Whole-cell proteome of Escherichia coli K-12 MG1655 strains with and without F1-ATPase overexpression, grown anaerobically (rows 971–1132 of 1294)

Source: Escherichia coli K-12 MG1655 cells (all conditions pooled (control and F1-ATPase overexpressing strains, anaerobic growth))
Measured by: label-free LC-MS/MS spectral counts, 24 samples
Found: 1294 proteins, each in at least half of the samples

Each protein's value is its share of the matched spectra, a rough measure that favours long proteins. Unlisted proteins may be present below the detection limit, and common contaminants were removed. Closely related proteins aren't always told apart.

971. prfA, Peptide chain release factor RF1 [P0A7I0] [160 ppm, seen in 23 of 24]
972. loiP, Metalloprotease LoiP [P25894] [160 ppm, seen in 21 of 24]
973. tyrR, HTH-type transcriptional regulatory protein TyrR [P07604] [160 ppm]
974. tehB, Tellurite methyltransferase [P25397] [160 ppm]
975. dacB, D-alanyl-D-alanine carboxypeptidase DacB [P24228] [160 ppm, seen in 23 of 24]
976. yihI, Der GTPase-activating protein YihI [P0A8H6] [160 ppm, seen in 23 of 24]
977. cirA, Colicin I receptor [P17315] [160 ppm]
978. napA, Periplasmic nitrate reductase [P33937] [160 ppm, seen in 23 of 24]
979. ilvI, Acetolactate synthase isozyme 3 large subunit [P00893] [160 ppm]
980. mdtA, Multidrug resistance protein MdtA [P76397] [160 ppm]
981. rlmB, 23S rRNA (guanosine-2'-O-)-methyltransferase RlmB [P63177] [160 ppm]
982. qorB, Quinone oxidoreductase 2 [P39315] [160 ppm]
983. gpsA, Glycerol-3-phosphate dehydrogenase [NAD(P)+] [P0A6S7] [160 ppm, seen in 22 of 24]
984. rpoS, RNA polymerase sigma factor RpoS [P13445] [160 ppm, seen in 19 of 24]
985. rstA, Transcriptional regulatory protein RstA [P52108] [160 ppm]
986. yigB, 5-amino-6-(5-phospho-D-ribitylamino)uracil phosphatase YigB [P0ADP0] [160 ppm]
987. secG, Protein-export membrane protein SecG [P0AG99] [160 ppm, seen in 21 of 24]
988. yjeI, Uncharacterized protein YjeI [P0AF70] [160 ppm, seen in 21 of 24]
989. cysG, Siroheme synthase [P0AEA8] [160 ppm]
990. rbsD, D-ribose pyranase [P04982] [160 ppm, seen in 23 of 24]
991. dusA, tRNA-dihydrouridine(20/20a) synthase [P32695] [160 ppm]
992. yajD, Putative HNH nuclease YajD [P0AAQ2] [160 ppm, seen in 20 of 24]
993. yhfA, Protein YhfA [P0ADX1] [160 ppm, seen in 20 of 24]
994. corA, Magnesium transport protein CorA [P0ABI4] [160 ppm, seen in 23 of 24]
995. phoQ, Sensor protein PhoQ [P23837] [150 ppm, seen in 23 of 24]
996. ivy, Inhibitor of vertebrate lysozyme [P0AD59] [150 ppm, seen in 21 of 24]
997. hslV, ATP-dependent protease subunit HslV [P0A7B8] [150 ppm]
998. nagC, DNA-binding transcriptional dual regulator NagC [P0AF20] [150 ppm, seen in 22 of 24]
999. ansB, L-asparaginase 2 [P00805] [150 ppm, seen in 23 of 24]
1000. rlmL, Ribosomal RNA large subunit methyltransferase K/L [P75864] [150 ppm, seen in 23 of 24]
1001. rsmH, Ribosomal RNA small subunit methyltransferase H [P60390] [150 ppm]
1002. rimO, Ribosomal protein uS12 methylthiotransferase RimO [P0AEI4] [150 ppm]
1003. eco, Ecotin [P23827] [150 ppm]
1004. aroL, Shikimate kinase 2 [P0A6E1] [150 ppm]
1005. yfeY, Uncharacterized protein YfeY [P76537] [150 ppm, seen in 22 of 24]
1006. yidA, Sugar phosphatase YidA [P0A8Y5] [150 ppm, seen in 21 of 24]
1007. ftsK, DNA translocase FtsK [P46889] [150 ppm, seen in 22 of 24]
1008. uup, ATP-binding protein Uup [P43672] [150 ppm, seen in 21 of 24]
1009. glnD, Bifunctional uridylyltransferase/uridylyl-removing enzyme [P27249] [150 ppm, seen in 20 of 24]
1010. cpoB, Cell division coordinator CpoB [P45955] [150 ppm]
1011. rpmC, Large ribosomal subunit protein uL29 [P0A7M6] [150 ppm]
1012. yjhU, Uncharacterized transcriptional regulator YjhU [P39356] [150 ppm, seen in 23 of 24]
1013. rseP, Regulator of sigma-E protease RseP [P0AEH1] [140 ppm, seen in 19 of 24]
1014. fabY, Probable acyltransferase FabY [P0ADQ2] [140 ppm, seen in 23 of 24]
1015. dxs, 1-deoxy-D-xylulose-5-phosphate synthase [P77488] [140 ppm]
1016. ymgD, Uncharacterized protein YmgD [P0AB46] [140 ppm, seen in 22 of 24]
1017. sixA, Phosphohistidine phosphatase SixA [P76502] [140 ppm, seen in 22 of 24]
1018. aspA, Aspartate ammonia-lyase [P0AC38] [140 ppm, seen in 16 of 24]
1019. yaiA, Uncharacterized protein YaiA [P0AAN5] [140 ppm, seen in 19 of 24]
1020. yfcL, Uncharacterized protein YfcL [P64540] [140 ppm, seen in 21 of 24]
1021. pdxY, Pyridoxal kinase PdxY [P77150] [140 ppm]
1022. mug, G/U mismatch-specific DNA glycosylase [P0A9H1] [140 ppm, seen in 23 of 24]
1023. speC, Constitutive ornithine decarboxylase [P21169] [140 ppm]
1024. ppnN, Pyrimidine/purine nucleotide 5'-monophosphate nucleosidase [P0ADR8] [140 ppm, seen in 19 of 24]
1025. yggS, Pyridoxal phosphate homeostasis protein [P67080] [140 ppm, seen in 23 of 24]
1026. rlmM, Ribosomal RNA large subunit methyltransferase M [P0ADR6] [140 ppm, seen in 23 of 24]
1027. narL, Nitrate/nitrite response regulator protein NarL [P0AF28] [140 ppm]
1028. ycbZ, Putative Lon protease homolog [P75867] [140 ppm, seen in 23 of 24]
1029. yecM, Protein YecM [P52007] [140 ppm, seen in 23 of 24]
1030. pyrF, Orotidine 5'-phosphate decarboxylase [P08244] [140 ppm]
1031. mrcA, Penicillin-binding protein 1A [P02918] [140 ppm, seen in 22 of 24]
1032. yheS, Probable ATP-binding protein YheS [P63389] [140 ppm, seen in 21 of 24]
1033. ppsR, Phosphoenolpyruvate synthase regulatory protein [P0A8A4] [140 ppm, seen in 20 of 24]
1034. hycI, Hydrogenase 3 maturation protease [P0AEV9] [140 ppm, seen in 23 of 24]
1035. aldA, Lactaldehyde dehydrogenase [P25553] [140 ppm]
1036. yicC, Endoribonuclease YicC [P23839] [140 ppm, seen in 20 of 24]
1037. htpX, Protease HtpX [P23894] [140 ppm]
1038. otsB, Trehalose-6-phosphate phosphatase [P31678] [140 ppm, seen in 23 of 24]
1039. ydcF, Protein YdcF [P34209] [140 ppm, seen in 22 of 24]
1040. thiI, tRNA sulfurtransferase [P77718] [140 ppm, seen in 23 of 24]
1041. apaG, Protein ApaG [P62672] [140 ppm]
1042. hemC, Porphobilinogen deaminase [P06983] [130 ppm, seen in 19 of 24]
1043. bioD2, ATP-dependent dethiobiotin synthetase BioD 2 [P0A6E9] [130 ppm, seen in 19 of 24]
1044. erfK, Probable L,D-transpeptidase ErfK/SrfK [P39176] [130 ppm, seen in 20 of 24]
1045. yciK, Uncharacterized oxidoreductase YciK [P31808] [130 ppm, seen in 23 of 24]
1046. hypB, Hydrogenase maturation factor HypB [P0AAN3] [130 ppm, seen in 23 of 24]
1047. mscK, Mechanosensitive channel MscK [P77338] [130 ppm]
1048. ybaK, Cys-tRNA(Pro)/Cys-tRNA(Cys) deacylase YbaK [P0AAR3] [130 ppm]
1049. rnpA, Ribonuclease P protein component [P0A7Y8] [130 ppm, seen in 22 of 24]
1050. argP, HTH-type transcriptional regulator ArgP [P0A8S1] [130 ppm]
1051. exuR, Exu regulon transcriptional regulator [P0ACL2] [130 ppm, seen in 22 of 24]
1052. mltA, Membrane-bound lytic murein transglycosylase A [P0A935] [130 ppm, seen in 20 of 24]
1053. yejL, UPF0352 protein YejL [P0AD24] [130 ppm, seen in 23 of 24]
1054. oxyR, DNA-binding transcriptional dual regulator OxyR [P0ACQ4] [130 ppm]
1055. azoR, FMN-dependent NADH:quinone oxidoreductase [P41407] [130 ppm, seen in 22 of 24]
1056. gcvH, Glycine cleavage system H protein [P0A6T9] [130 ppm, seen in 22 of 24]
1057. ghrA, Glyoxylate/hydroxypyruvate reductase A [P75913] [130 ppm, seen in 20 of 24]
1058. cysC, Adenylyl-sulfate kinase [P0A6J1] [130 ppm]
1059. ypeA, Acetyltransferase YpeA [P76539] [130 ppm, seen in 22 of 24]
1060. bolA, DNA-binding transcriptional regulator BolA [P0ABE2] [120 ppm, seen in 19 of 24]
1061. cysE, Serine acetyltransferase [P0A9D4] [120 ppm, seen in 20 of 24]
1062. miaA, tRNA dimethylallyltransferase [P16384] [120 ppm, seen in 22 of 24]
1063. nemA, N-ethylmaleimide reductase [P77258] [120 ppm, seen in 23 of 24]
1064. dinJ, Antitoxin DinJ [Q47150] [120 ppm]
1065. gmhA, Phosphoheptose isomerase [P63224] [120 ppm, seen in 22 of 24]
1066. rseA, Anti-sigma-E factor RseA [P0AFX7] [120 ppm, seen in 20 of 24]
1067. yfcH, Epimerase family protein YfcH [P77775] [120 ppm, seen in 23 of 24]
1068. tas, Protein tas [P0A9T4] [120 ppm, seen in 21 of 24]
1069. mprA, Transcriptional repressor MprA [P0ACR9] [120 ppm, seen in 19 of 24]
1070. cysB, HTH-type transcriptional regulator CysB [P0A9F3] [120 ppm, seen in 18 of 24]
1071. waaF, Lipopolysaccharide heptosyltransferase 2 [P37692] [120 ppm, seen in 20 of 24]
1072. yihX, Alpha-D-glucose 1-phosphate phosphatase YihX [P0A8Y3] [120 ppm, seen in 19 of 24]
1073. fkpB, FKBP-type 16 kDa peptidyl-prolyl cis-trans isomerase [P0AEM0] [120 ppm, seen in 18 of 24]
1074. ptrA, Protease 3 [P05458] [120 ppm]
1075. hybA, Hydrogenase-2 operon protein HybA [P0AAJ8] [120 ppm, seen in 19 of 24]
1076. ykgG, Uncharacterized protein YkgG [P77433] [120 ppm]
1077. ynfE, Putative dimethyl sulfoxide reductase chain YnfE [P77374] [120 ppm, seen in 20 of 24]
1078. lptG, Lipopolysaccharide export system permease protein LptG [P0ADC6] [120 ppm]
1079. ahr, Aldehyde reductase Ahr [P27250] [120 ppm, seen in 23 of 24]
1080. dhaL, PEP-dependent dihydroxyacetone kinase, ADP-binding subunit DhaL [P76014] [120 ppm, seen in 23 of 24]
1081. rlmD, 23S rRNA (uracil(1939)-C(5))-methyltransferase RlmD [P55135] [120 ppm, seen in 21 of 24]
1082. yjiA, Zinc chaperone YjiA [P24203] [120 ppm, seen in 23 of 24]
1083. pdxI, Pyridoxine 4-dehydrogenase [P25906] [120 ppm, seen in 19 of 24]
1084. yggU, UPF0235 protein YggU [P52060] [120 ppm, seen in 22 of 24]
1085. tcyN, L-cystine transport system ATP-binding protein TcyN [P37774] [120 ppm, seen in 19 of 24]
1086. mukF, Chromosome partition protein MukF [P60293] [120 ppm, seen in 19 of 24]
1087. prlF, Antitoxin PrlF [P15373] [120 ppm, seen in 21 of 24]
1088. murD, UDP-N-acetylmuramoylalanine--D-glutamate ligase [P14900] [120 ppm, seen in 20 of 24]
1089. yebV, Uncharacterized protein YebV [P64503] [120 ppm, seen in 19 of 24]
1090. dppC, Dipeptide transport system permease protein DppC [P0AEG1] [120 ppm, seen in 17 of 24]
1091. mrr, Type IV methyl-directed restriction enzyme EcoKMrr [P24202] [120 ppm, seen in 17 of 24]
1092. allE, (S)-ureidoglycine aminohydrolase [P75713] [110 ppm, seen in 23 of 24]
1093. sucA, 2-oxoglutarate dehydrogenase E1 component [P0AFG3] [110 ppm, seen in 20 of 24]
1094. cspG, Cold shock-like protein CspG [P0A978] [110 ppm, seen in 21 of 24]
1095. yebY, Uncharacterized protein YebY [P64506] [110 ppm]
1096. udk, Uridine kinase [P0A8F4] [110 ppm, seen in 23 of 24]
1097. gloB, Hydroxyacylglutathione hydrolase GloB [P0AC84] [110 ppm, seen in 22 of 24]
1098. hyaF, Hydrogenase-1 operon protein HyaF [P19932] [110 ppm, seen in 17 of 24]
1099. rlmE, Ribosomal RNA large subunit methyltransferase E [P0C0R7] [110 ppm, seen in 22 of 24]
1100. mioC, Protein MioC [P03817] [110 ppm, seen in 22 of 24]
1101. yacG, DNA gyrase inhibitor YacG [P0A8H8] [110 ppm, seen in 23 of 24]
1102. evgA, DNA-binding transcriptional activator EvgA [P0ACZ4] [110 ppm, seen in 20 of 24]
1103. aroM, Protein AroM [P0AE28] [110 ppm, seen in 23 of 24]
1104. yhbW, Luciferase-like monooxygenase [P0ADV5] [110 ppm, seen in 22 of 24]
1105. rna, Ribonuclease I [P21338] [110 ppm, seen in 22 of 24]
1106. pliG, Inhibitor of g-type lysozyme [P76002] [110 ppm, seen in 16 of 24]
1107. rluC, Ribosomal large subunit pseudouridine synthase C [P0AA39] [110 ppm, seen in 23 of 24]
1108. tatB, Sec-independent protein translocase protein TatB [P69425] [110 ppm, seen in 23 of 24]
1109. ybdL, Methionine aminotransferase [P77806] [110 ppm, seen in 21 of 24]
1110. dnaA, Chromosomal replication initiator protein DnaA [P03004] [110 ppm, seen in 23 of 24]
1111. serB, Phosphoserine phosphatase [P0AGB0] [110 ppm, seen in 21 of 24]
1112. degS, Serine endoprotease DegS [P0AEE3] [110 ppm]
1113. yhhA, Uncharacterized protein YhhA [P0ADX7] [110 ppm, seen in 21 of 24]
1114. yceF, 7-methyl-GTP pyrophosphatase [P0A729] [110 ppm]
1115. tolQ, Tol-Pal system protein TolQ [P0ABU9] [110 ppm, seen in 22 of 24]
1116. rpmH, Large ribosomal subunit protein bL34 [P0A7P5] [110 ppm, seen in 22 of 24]
1117. recR, Recombination protein RecR [P0A7H6] [110 ppm, seen in 23 of 24]
1118. mmuM, Homocysteine S-methyltransferase [Q47690] [110 ppm, seen in 22 of 24]
1119. acrB, Multidrug efflux pump subunit AcrB [P31224] [110 ppm, seen in 20 of 24]
1120. ulaR, HTH-type transcriptional regulator UlaR [P0A9W0] [110 ppm, seen in 21 of 24]
1121. yffS, Uncharacterized protein YffS [P76550] [110 ppm, seen in 18 of 24]
1122. relA, GTP pyrophosphokinase [P0AG20] [110 ppm, seen in 20 of 24]
1123. hemN, Oxygen-independent coproporphyrinogen III oxidase [P32131] [110 ppm, seen in 20 of 24]
1124. pabC, Aminodeoxychorismate lyase [P28305] [100 ppm, seen in 18 of 24]
1125. yacC, Uncharacterized protein YacC [P0AA95] [100 ppm, seen in 16 of 24]
1126. tamA, Translocation and assembly module subunit TamA [P0ADE4] [100 ppm]
1127. yebF, Protein YebF [P33219] [100 ppm]
1128. yaiL, Uncharacterized protein YaiL [P51024] [100 ppm, seen in 23 of 24]
1129. iscA, Iron-binding protein IscA [P0AAC8] [100 ppm]
1130. rsgA, Small ribosomal subunit biogenesis GTPase RsgA [P39286] [100 ppm, seen in 21 of 24]
1131. cydC, Glutathione/L-cysteine transport system ATP-binding/permease protein CydC [P23886] [100 ppm, seen in 21 of 24]
1132. rpmI, Large ribosomal subunit protein bL35 [P0A7Q1] [100 ppm, seen in 21 of 24]